**Methionyl-tRNA formyltransferase (fmt) in Yersinia pestis**

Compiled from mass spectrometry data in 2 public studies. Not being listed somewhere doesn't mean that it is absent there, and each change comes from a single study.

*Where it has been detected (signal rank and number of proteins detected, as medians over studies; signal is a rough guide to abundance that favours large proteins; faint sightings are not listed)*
* cultured cells [#230 of 1600 (1 study)]
* flea proventriculus (Yersinia pestis with Xenopsylla cheopis) [#670 of 1300 (1 study)]

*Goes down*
* Yersinia pestis KIM10+ grown in LB broth at 21 °C to mid-exponential phase; hdfR deletion vs wild type, grown at 21 °C: 1.7x (n=5)